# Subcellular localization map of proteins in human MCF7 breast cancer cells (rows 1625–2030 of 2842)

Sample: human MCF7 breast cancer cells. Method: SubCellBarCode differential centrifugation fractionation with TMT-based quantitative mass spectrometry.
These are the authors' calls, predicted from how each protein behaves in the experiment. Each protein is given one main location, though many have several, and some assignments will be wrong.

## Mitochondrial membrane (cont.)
gene	description	note
NDUFAF2	NADH dehydrogenase [ubiquinone] 1 alpha subcomplex assembly factor 2	
NDUFAF3	NADH dehydrogenase [ubiquinone] 1 alpha subcomplex assembly factor 3	
NDUFAF4	NADH dehydrogenase [ubiquinone] 1 alpha subcomplex assembly factor 4	
NDUFAF6	NADH dehydrogenase (ubiquinone) complex I, assembly factor 6	
NDUFB1	NADH dehydrogenase [ubiquinone] 1 beta subcomplex subunit 1	
NDUFB10	NADH dehydrogenase [ubiquinone] 1 beta subcomplex subunit 10	
NDUFB11	NADH dehydrogenase [ubiquinone] 1 beta subcomplex subunit 11, mitochondrial	
NDUFB3	NADH dehydrogenase [ubiquinone] 1 beta subcomplex subunit 3	
NDUFB4	NADH dehydrogenase [ubiquinone] 1 beta subcomplex subunit 4	
NDUFB5	NADH dehydrogenase [ubiquinone] 1 beta subcomplex subunit 5, mitochondrial	
NDUFB6	NADH dehydrogenase [ubiquinone] 1 beta subcomplex subunit 6	
NDUFB7	NADH dehydrogenase [ubiquinone] 1 beta subcomplex subunit 7	
NDUFB8	NADH dehydrogenase [ubiquinone] 1 beta subcomplex subunit 8, mitochondrial	
NDUFB9	NADH dehydrogenase [ubiquinone] 1 beta subcomplex subunit 9	
NDUFC2	NADH dehydrogenase [ubiquinone] 1 subunit C2	
NDUFS1	NADH-ubiquinone oxidoreductase 75 kDa subunit, mitochondrial	
NDUFS2	NADH dehydrogenase [ubiquinone] iron-sulfur protein 2, mitochondrial	
NDUFS3	NADH dehydrogenase [ubiquinone] iron-sulfur protein 3, mitochondrial	
NDUFS4	NADH dehydrogenase [ubiquinone] iron-sulfur protein 4, mitochondrial	
NDUFS5	NADH dehydrogenase [ubiquinone] iron-sulfur protein 5	
NDUFS6	NADH dehydrogenase [ubiquinone] iron-sulfur protein 6, mitochondrial	
NDUFS7	NADH dehydrogenase [ubiquinone] iron-sulfur protein 7, mitochondrial	
NDUFS8	NADH dehydrogenase [ubiquinone] iron-sulfur protein 8, mitochondrial	
NDUFV1	NADH dehydrogenase [ubiquinone] flavoprotein 1, mitochondrial	
NLRX1	NLR family member X1	
NME3	Nucleoside diphosphate kinase 3	
NNT	NAD(P) transhydrogenase, mitochondrial	
NT5C3A	Cytosolic 5'-nucleotidase 3A	UniProt's location: cytoplasm and endoplasmic reticulum
NUBPL	Iron-sulfur cluster transfer protein NUBPL	
OCIAD1	OCIA domain-containing protein 1	UniProt's location: endosome
OMA1	Metalloendopeptidase OMA1, mitochondrial	
OPA1	Dynamin-like GTPase OPA1, mitochondrial	
OXA1L	Mitochondrial inner membrane protein OXA1L	
PARS2	Probable proline--tRNA ligase, mitochondrial	
PCCB	Propionyl-CoA carboxylase beta chain, mitochondrial	
PDF	Peptide deformylase, mitochondrial	
PDK3	[Pyruvate dehydrogenase (acetyl-transferring)] kinase isozyme 3, mitochondrial	
PET117	Protein PET117 homolog, mitochondrial	
PGAM5	Serine/threonine-protein phosphatase PGAM5, mitochondrial	
PHB2	Prohibitin-2	
PKP2	Plakophilin-2	UniProt's location: nucleus and cell junction
PKP4	Plakophilin-4	UniProt's location: cell junction and desmosome
PLGRKT	Plasminogen receptor (KT)	UniProt's location: cell membrane
PNPLA8	Calcium-independent phospholipase A2-gamma	
PPOX	Protoporphyrinogen oxidase	
PPTC7	Protein phosphatase PTC7 homolog	
PRODH	Proline dehydrogenase 1, mitochondrial	
PTPMT1	Phosphatidylglycerophosphatase and protein-tyrosine phosphatase 1	
RDH13	Retinol dehydrogenase 13	
RHOT1	Mitochondrial Rho GTPase 1	
RHOT2	Mitochondrial Rho GTPase 2	
RMDN3	Regulator of microtubule dynamics protein 3	
RMND1	Required for meiotic nuclear division protein 1 homolog	
ROMO1	Reactive oxygen species modulator 1	
RSAD1	Radical S-adenosyl methionine domain-containing protein 1, mitochondrial	
SAMM50	Sorting and assembly machinery component 50 homolog	
SCO1	Protein SCO1 homolog, mitochondrial	
SCO2	Protein SCO2 homolog, mitochondrial	
SDHB	Succinate dehydrogenase [ubiquinone] iron-sulfur subunit, mitochondrial	
SDR39U1	Epimerase family protein SDR39U1	
SFXN1	Sideroflexin-1	
SFXN2	Sideroflexin-2	
SFXN3	Sideroflexin-3	
SFXN4	Sideroflexin-4	
SFXN5	Sideroflexin-5	
SIRT3	NAD-dependent protein deacetylase sirtuin-3, mitochondrial	
SLC25A1	Tricarboxylate transport protein, mitochondrial	
SLC25A11	Mitochondrial 2-oxoglutarate/malate carrier protein	
SLC25A12	Electrogenic aspartate/glutamate antiporter SLC25A12, mitochondrial	
SLC25A13	Electrogenic aspartate/glutamate antiporter SLC25A13, mitochondrial	
SLC25A14	Brain mitochondrial carrier protein 1	
SLC25A15	Mitochondrial ornithine transporter 1	
SLC25A19	Mitochondrial thiamine pyrophosphate carrier	
SLC25A20	Mitochondrial carnitine/acylcarnitine carrier protein	
SLC25A21	Mitochondrial 2-oxodicarboxylate carrier	
SLC25A22	Mitochondrial glutamate carrier 1	
SLC25A24	Mitochondrial adenyl nucleotide antiporter SLC25A24	
SLC25A25	Mitochondrial adenyl nucleotide antiporter SLC25A25	
SLC25A28	Mitoferrin-2	
SLC25A29	Mitochondrial basic amino acids transporter	
SLC25A3	Solute carrier family 25 member 3	
SLC25A30	Kidney mitochondrial carrier protein 1	
SLC25A32	Solute carrier family 25 member 32	
SLC25A35	Solute carrier family 25 member 35	
SLC25A36	Solute carrier family 25 member 36	
SLC25A4	ADP/ATP translocase 1	
SLC25A40	Mitochondrial glutathione transporter SLC25A40	
SLC25A44	Solute carrier family 25 member 44	
SLC25A46	Mitochondrial outer membrane protein SLC25A46	
SLC25A5	ADP/ATP translocase 2	
SLC25A6	ADP/ATP translocase 3	
SLC30A9	Proton-coupled zinc antiporter SLC30A9, mitochondrial	
SMDT1	Essential MCU regulator, mitochondrial	
SMIM12	Small integral membrane protein 12	UniProt's location: membrane
SOD2	Superoxide dismutase [Mn], mitochondrial	
SPG7	Mitochondrial inner membrane m-AAA protease component paraplegin	
STOML2	Stomatin-like protein 2, mitochondrial	
SURF1	Surfeit locus protein 1	
SYBU	Syntabulin	UniProt's location: cytoplasm and cytoskeleton
TAMM41	Phosphatidate cytidylyltransferase, mitochondrial	
TCAIM	T-cell activation inhibitor, mitochondrial	
TDRKH	Tudor and KH domain-containing protein	
TIMM17A	Mitochondrial import inner membrane translocase subunit Tim17-A	
TIMM17B	Mitochondrial import inner membrane translocase subunit Tim17-B	
TIMM21	Mitochondrial import inner membrane translocase subunit Tim21	
TIMM22	Mitochondrial import inner membrane translocase subunit Tim22	
TIMM44	Mitochondrial import inner membrane translocase subunit TIM44	
TIMM50	Mitochondrial import inner membrane translocase subunit TIM50	
TIMMDC1	Complex I assembly factor TIMMDC1, mitochondrial	
TMEM11	Transmembrane protein 11, mitochondrial	
TMEM126A	Transmembrane protein 126A	
TMEM126B	Complex I assembly factor TMEM126B, mitochondrial	
TMEM143	Transmembrane protein 143	UniProt's location: membrane
TMEM160	Transmembrane protein 160	
TMEM177	Transmembrane protein 177	
TMEM65	Transmembrane protein 65	
TMEM70	Transmembrane protein 70, mitochondrial	
TOMM20	Mitochondrial import receptor subunit TOM20 homolog	
TOMM22	Mitochondrial import receptor subunit TOM22 homolog	
TOMM40	Mitochondrial import receptor subunit TOM40 homolog	
TOMM5	Mitochondrial import receptor subunit TOM5 homolog	
TOMM6	Mitochondrial import receptor subunit TOM6 homolog	
TRABD	TraB domain-containing protein	
TSPO	Translocator protein	
UQCC1	Ubiquinol-cytochrome c reductase complex assembly factor 1	
UQCC2	Ubiquinol-cytochrome c reductase complex assembly factor 2	
UQCR10	Cytochrome b-c1 complex subunit 9	
UQCRB	Cytochrome b-c1 complex subunit 7	
UQCRC1	Cytochrome b-c1 complex subunit 1, mitochondrial	
UQCRC2	Cytochrome b-c1 complex subunit 2, mitochondrial	
UQCRFS1	Cytochrome b-c1 complex subunit Rieske, mitochondrial	
UQCRH	Cytochrome b-c1 complex subunit 6, mitochondrial	
UQCRQ	Cytochrome b-c1 complex subunit 8	
USP30	Ubiquitin carboxyl-terminal hydrolase 30	
VDAC1	Non-selective voltage-gated ion channel VDAC1	
VDAC2	Non-selective voltage-gated ion channel VDAC2	
VDAC3	Non-selective voltage-gated ion channel VDAC3	
YME1L1	ATP-dependent zinc metalloprotease YME1L1	

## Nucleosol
gene	name	note
ACTN4	Alpha-actinin-4	
ADAT1	tRNA-specific adenosine deaminase 1	
AFF4	AF4/FMR2 family member 4	
AGGF1	Angiogenic factor with G patch and FHA domains 1	UniProt's location: cytoplasm and secreted
AHNAK	Neuroblast differentiation-associated protein AHNAK	
AK2	Adenylate kinase 2, mitochondrial	UniProt's location: mitochondrion
AKAP7	A-kinase anchor protein 7 isoform gamma	
AKAP8L	A-kinase anchor protein 8-like	
AKIRIN2	Akirin-2	
ALKBH5	RNA demethylase ALKBH5	
AMBRA1	Activating molecule in BECN1-regulated autophagy protein 1	
AMOT	Angiomotin	UniProt's location: cell junction and tight junction
ANGEL2	Protein angel homolog 2	
ANKRD10	Ankyrin repeat domain-containing protein 10	
ANLN	Anillin	
ANP32A	Acidic leucine-rich nuclear phosphoprotein 32 family member A	
ANP32B	Acidic leucine-rich nuclear phosphoprotein 32 family member B	
API5	Apoptosis inhibitor 5	
APTX	Aprataxin	
ARGLU1	Arginine and glutamate-rich protein 1	
ARID1A	AT-rich interactive domain-containing protein 1A	
ARID1B	AT-rich interactive domain-containing protein 1B	
ARID3A	AT-rich interactive domain-containing protein 3A	
ARID3B	AT-rich interactive domain-containing protein 3B	
ARID4B	AT-rich interactive domain-containing protein 4B	
ARNT	Aryl hydrocarbon receptor nuclear translocator	
ARSA	Arylsulfatase A	UniProt's location: endoplasmic reticulum and lysosome
ASB7	Ankyrin repeat and SOCS box protein 7	
ASH2L	Set1/Ash2 histone methyltransferase complex subunit ASH2	
ATF1	Cyclic AMP-dependent transcription factor ATF-1	
ATF7IP	Activating transcription factor 7-interacting protein 1	
ATXN1	Ataxin-1	
BCCIP	BRCA2 and CDKN1A-interacting protein	
BCL6	B-cell lymphoma 6 protein	
BCL7A	B-cell CLL/lymphoma 7 protein family member A	
BCL7B	B-cell CLL/lymphoma 7 protein family member B	
BCL9	B-cell CLL/lymphoma 9 protein	
BOD1L1	Biorientation of chromosomes in cell division protein 1-like 1	
BRD3	Bromodomain-containing protein 3	
BRD4	Bromodomain-containing protein 4	
BRD8	Bromodomain-containing protein 8	
BRF1	Transcription factor IIIB 90 kDa subunit	
BRF2	Transcription factor IIIB 50 kDa subunit	
C16orf87	UPF0547 protein C16orf87	
C1orf174	UPF0688 protein C1orf174	
C1orf52	UPF0690 protein C1orf52	
C2orf49	Ashwin	
C5orf22	UPF0489 protein C5orf22	
C9orf85	Uncharacterized protein C9orf85	
CALR	Calreticulin	UniProt's location: endoplasmic reticulum and cytoplasm
CALU	Calumenin	UniProt's location: endoplasmic reticulum and Golgi
CAPRIN1	Caprin-1	UniProt's location: cytoplasm and cytoplasmic ribonucleoprotein granule
CBX1	Chromobox protein homolog 1	
CBX3	Chromobox protein homolog 3	
CCAR1	Cell division cycle and apoptosis regulator protein 1	UniProt's location: cytoplasm and perinuclear region
CCAR2	Cell cycle and apoptosis regulator protein 2	
CCDC117	Coiled-coil domain-containing protein 117	
CCDC12	Coiled-coil domain-containing protein 12	
CCDC82	Coiled-coil domain-containing protein 82	
CCNE2	G1/S-specific cyclin-E2	
CCNH	Cyclin-H	
CCNL1	Cyclin-L1	
CCNT1	Cyclin-T1	
CCNT2	Cyclin-T2	
CD2BP2	CD2 antigen cytoplasmic tail-binding protein 2	
CDC45	Cell division control protein 45 homolog	
CDC7	Cell division cycle 7-related protein kinase	
CDC73	Parafibromin	
CDK11A	Cyclin-dependent kinase 11A	
CDK11B	Cyclin-dependent kinase 11B	
CDK12	Cyclin-dependent kinase 12	
CDK7	Cyclin-dependent kinase 7	
CDK9	Cyclin-dependent kinase 9	
CDKN2AIP	CDKN2A-interacting protein	
CDT1	DNA replication factor Cdt1	
CFDP1	Craniofacial development protein 1	
CGGBP1	CGG triplet repeat-binding protein 1	
CHCHD10	Coiled-coil-helix-coiled-coil-helix domain-containing protein 10, mitochondrial	UniProt's location: mitochondrion
CHCHD2	Coiled-coil-helix-coiled-coil-helix domain-containing protein 2	
CHD1L	Chromodomain-helicase-DNA-binding protein 1-like	
CHD8	Chromodomain-helicase-DNA-binding protein 8	
CHD9	Chromodomain-helicase-DNA-binding protein 9	
CHEK2	Serine/threonine-protein kinase Chk2	
CHTF18	Chromosome transmission fidelity protein 18 homolog	
CIC	Protein capicua homolog	
CIR1	Corepressor interacting with RBPJ 1	
CLSPN	Claspin	
CMTR1	Cap-specific mRNA (nucleoside-2'-O-)-methyltransferase 1	
CNPY4	Protein canopy homolog 4	UniProt's location: secreted
COA5	Cytochrome c oxidase assembly factor 5	
COA6	Cytochrome c oxidase assembly factor 6 homolog	UniProt's location: mitochondrion
COA7	Cytochrome c oxidase assembly factor 7	UniProt's location: mitochondrion
CORO1C	Coronin-1C	UniProt's location: cell membrane and cell projection
COX17	Cytochrome c oxidase copper chaperone	UniProt's location: mitochondrion and cytoplasm
COX19	Cytochrome c oxidase assembly protein COX19	UniProt's location: cytoplasm and cytosol
CPOX	Oxygen-dependent coproporphyrinogen-III oxidase, mitochondrial	UniProt's location: mitochondrion
CPSF6	Cleavage and polyadenylation specificity factor subunit 6	
CPSF7	Cleavage and polyadenylation specificity factor subunit 7	
CREBBP	CREB-binding protein	
CRELD2	Protein disulfide isomerase CRELD2	UniProt's location: endoplasmic reticulum
CRY1	Cryptochrome-1	
CRY2	Cryptochrome-2	
CSNK2B	Casein kinase II subunit beta	
CSTF2	Cleavage stimulation factor subunit 2	
CTBP1	C-terminal-binding protein 1	
CTBS	Di-N-acetylchitobiase	UniProt's location: lysosome
CTDP1	RNA polymerase II subunit A C-terminal domain phosphatase	
CTNNBL1	Beta-catenin-like protein 1	
CTR9	RNA polymerase-associated protein CTR9 homolog	
CTSB	Cathepsin B	UniProt's location: lysosome and melanosome
CTSD	Cathepsin D	UniProt's location: lysosome and melanosome
CTSL	Procathepsin L	
CUTC	Copper homeostasis protein cutC homolog	
CWC15	Spliceosome-associated protein CWC15 homolog	
CWC27	Spliceosome-associated protein CWC27 homolog	
CXXC1	CXXC-type zinc finger protein 1	
CYCS	Cytochrome c	UniProt's location: mitochondrion
DAZAP1	DAZ-associated protein 1	
DCAF15	DDB1- and CUL4-associated factor 15	
DCAF5	DDB1- and CUL4-associated factor 5	
DCPS	m7GpppX diphosphatase	
DCUN1D5	DCN1-like protein 5	
DDA1	DET1- and DDB1-associated protein 1	
DDX1	ATP-dependent RNA helicase DDX1	
DDX17	Probable ATP-dependent RNA helicase DDX17	
DDX42	ATP-dependent RNA helicase DDX42	
DDX46	Probable ATP-dependent RNA helicase DDX46	
DEK	Protein DEK	
DFFB	DNA fragmentation factor subunit beta	
DHX35	Probable ATP-dependent RNA helicase DHX35	
DHX38	Pre-mRNA-splicing factor ATP-dependent RNA helicase PRP16	
DHX40	Probable ATP-dependent RNA helicase DHX40	
DIABLO	Diablo IAP-binding mitochondrial protein	UniProt's location: mitochondrion and cytoplasm
DIDO1	Death-inducer obliterator 1	
DIS3	Exosome complex exonuclease RRP44	
DNASE2	Deoxyribonuclease-2-alpha	UniProt's location: lysosome
DNMT1	DNA (cytosine-5)-methyltransferase 1	
DPF1	Zinc finger protein neuro-d4	
DPF2	Zinc finger protein ubi-d4	
DPY30	Protein dpy-30 homolog	
DTWD1	tRNA-uridine aminocarboxypropyltransferase 1	
DUS1L	tRNA-dihydrouridine(16/17) synthase [NAD(P)(+)]-like	
DUS3L	tRNA-dihydrouridine(47) synthase [NAD(P)(+)]-like	
E2F1	Transcription factor E2F1	
E2F3	Transcription factor E2F3	
E2F8	Transcription factor E2F8	
ECHDC2	Enoyl-CoA hydratase domain-containing protein 2, mitochondrial	UniProt's location: mitochondrion
EEA1	Early endosome antigen 1	UniProt's location: cytoplasm and early endosome membrane
EHMT1	Histone-lysine N-methyltransferase EHMT1	
EHMT2	Histone-lysine N-methyltransferase EHMT2	
EIF3A	Eukaryotic translation initiation factor 3 subunit A	UniProt's location: cytoplasm
EIF3C	Eukaryotic translation initiation factor 3 subunit C	UniProt's location: cytoplasm
EIF3F	Eukaryotic translation initiation factor 3 subunit F	UniProt's location: cytoplasm
ELAC2	Zinc phosphodiesterase ELAC protein 2	
ELF1	ETS-related transcription factor Elf-1	
ELF2	ETS-related transcription factor Elf-2	
ELF3	ETS-related transcription factor Elf-3	
ELK1	ETS domain-containing protein Elk-1	
ELL2	RNA polymerase II elongation factor ELL2	
ELOF1	Transcription elongation factor 1 homolog	
ENDOG	Endonuclease G, mitochondrial	UniProt's location: mitochondrion
EP300	Histone acetyltransferase p300	
ERCC2	General transcription and DNA repair factor IIH helicase subunit XPD	
ERP29	Endoplasmic reticulum resident protein 29	UniProt's location: endoplasmic reticulum and melanosome
EWSR1	RNA-binding protein EWS	
EYA3	Protein phosphatase EYA3	
FAM118B	Protein FAM118B	
FAM136A	Protein FAM136A	
FAM169A	Soluble lamin-associated protein of 75 kDa	
FAM199X	Protein FAM199X	
FAM76A	Protein FAM76A	
FAM76B	Protein FAM76B	
FAM98B	Protein FAM98B	
FARSA	Phenylalanine--tRNA ligase alpha subunit	UniProt's location: cytoplasm
FBXL17	F-box/LRR-repeat protein 17	
FBXL19	F-box/LRR-repeat protein 19	
FBXO22	F-box only protein 22	
FBXO38	F-box only protein 38	
FBXO46	F-box only protein 46	
FKBP14	Peptidyl-prolyl cis-trans isomerase FKBP14	UniProt's location: endoplasmic reticulum
FKBP2	Peptidyl-prolyl cis-trans isomerase FKBP2	UniProt's location: endoplasmic reticulum
FKBP5	Peptidyl-prolyl cis-trans isomerase FKBP5	
FKBP7	Peptidyl-prolyl cis-trans isomerase FKBP7	UniProt's location: endoplasmic reticulum
FKBP9	Peptidyl-prolyl cis-trans isomerase FKBP9	UniProt's location: endoplasmic reticulum
FNBP4	Formin-binding protein 4	
FOXA1	Hepatocyte nuclear factor 3-alpha	
FOXC1	Forkhead box protein C1	
FOXJ2	Forkhead box protein J2	
FOXJ3	Forkhead box protein J3	
FOXK1	Forkhead box protein K1	
FOXK2	Forkhead box protein K2	
FOXP1	Forkhead box protein P1	
FOXP4	Forkhead box protein P4	
FRA10AC1	Protein FRA10AC1	
FTO	Alpha-ketoglutarate-dependent dioxygenase FTO	
FUS	RNA-binding protein FUS	
G3BP1	Ras GTPase-activating protein-binding protein 1	
GAA	Lysosomal alpha-glucosidase	UniProt's location: lysosome
GABPB2	GA-binding protein subunit beta-2	
GALNS	N-acetylgalactosamine-6-sulfatase	UniProt's location: lysosome
GATAD2A	Transcriptional repressor p66-alpha	
GATAD2B	Transcriptional repressor p66-beta	
GCC1	GRIP and coiled-coil domain-containing protein 1	UniProt's location: cytoplasm and Golgi
GIGYF2	GRB10-interacting GYF protein 2	
GINS1	DNA replication complex GINS protein PSF1	
GINS2	DNA replication complex GINS protein PSF2	
GINS3	DNA replication complex GINS protein PSF3	
GINS4	DNA replication complex GINS protein SLD5	
GLA	Alpha-galactosidase A	UniProt's location: lysosome
GMEB1	Glucocorticoid modulatory element-binding protein 1	
GMEB2	Glucocorticoid modulatory element-binding protein 2	
GMNN	Geminin	
GMPS	GMP synthase [glutamine-hydrolyzing]	UniProt's location: cytoplasm and cytosol
GNS	N-acetylglucosamine-6-sulfatase	UniProt's location: lysosome
GOLGA4	Golgin subfamily A member 4	UniProt's location: cytoplasm and Golgi
GPALPP1	GPALPP motifs-containing protein 1	
GPATCH1	G patch domain-containing protein 1	
GPATCH8	G patch domain-containing protein 8	
GPBP1L1	Vasculin-like protein 1	
GTF2F1	General transcription factor IIF subunit 1	
GTF2H1	General transcription factor IIH subunit 1	
GTF2H3	General transcription factor IIH subunit 3	
GTF2H4	General transcription factor IIH subunit 4	
GTF2H5	General transcription factor IIH subunit 5	
HAT1	Histone acetyltransferase type B catalytic subunit	
HCFC1	Host cell factor 1	
HDAC1	Histone deacetylase 1	
HDAC2	Histone deacetylase 2	
HDGF	Hepatoma-derived growth factor	
HELLS	Lymphoid-specific helicase	
HES1	Transcription factor HES-1	
HEXB	Beta-hexosaminidase subunit beta	UniProt's location: lysosome and cytoplasmic vesicle
HEXIM1	Protein HEXIM1	
HEXIM2	Protein HEXIM2	
HIRIP3	HIRA-interacting protein 3	
HIVEP1	Zinc finger protein 40	
HMG20B	SWI/SNF-related matrix-associated actin-dependent regulator of chromatin subfamily E member 1-related	
HMGB1	High mobility group protein B1	
HMGB2	High mobility group protein B2	
HMGB3	High mobility group protein B3	
HMGXB3	HMG domain-containing protein 3	
HNRNPK	Heterogeneous nuclear ribonucleoprotein K	
HNRNPLL	Heterogeneous nuclear ribonucleoprotein L-like	
HOMEZ	Homeobox and leucine zipper protein Homez	
HSF1	Heat shock factor protein 1	
HSF2	Heat shock factor protein 2	
HSPA5	Endoplasmic reticulum chaperone BiP	UniProt's location: endoplasmic reticulum and melanosome
HTATSF1	17S U2 SnRNP complex component HTATSF1	
HYOU1	Hypoxia up-regulated protein 1	UniProt's location: endoplasmic reticulum
IDS	Iduronate 2-sulfatase	UniProt's location: lysosome
INIP	SOSS complex subunit C	
INTS3	Integrator complex subunit 3	
IQCC	IQ domain-containing protein C	
IRF2	Interferon regulatory factor 2	
IWS1	Protein IWS1 homolog	
JMJD1C	Probable JmjC domain-containing histone demethylation protein 2C	
JMJD6	Bifunctional arginine demethylase and lysyl-hydroxylase JMJD6	
KAT8	Histone acetyltransferase KAT8	
KDM1A	Lysine-specific histone demethylase 1A	
KDM3A	Lysine-specific demethylase 3A	
KDM4B	Lysine-specific demethylase 4B	
KDM5C	Lysine-specific demethylase 5C	
KHDRBS1	KH domain-containing, RNA-binding, signal transduction-associated protein 1	
KHDRBS3	KH domain-containing, RNA-binding, signal transduction-associated protein 3	
KHSRP	Far upstream element-binding protein 2	
KIF4A	Chromosome-associated kinesin KIF4A	
KIFC1	Kinesin-like protein KIFC1	
KLF10	Krueppel-like factor 10	